**PF3D7_0811900 RNA-binding protein, putative in Plasmodium falciparum**

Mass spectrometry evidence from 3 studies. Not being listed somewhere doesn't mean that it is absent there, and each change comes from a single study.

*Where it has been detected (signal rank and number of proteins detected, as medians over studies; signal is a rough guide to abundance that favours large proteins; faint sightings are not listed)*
* asexual blood stage (Plasmodium falciparum with Homo sapiens) [rank 2500 of 5900 (1 study)]
* gametocytes [rank 2800 of 4300 (1 study)]
* cultured cells [rank 2700 of 3800 (2 studies, 2400 to 2900)]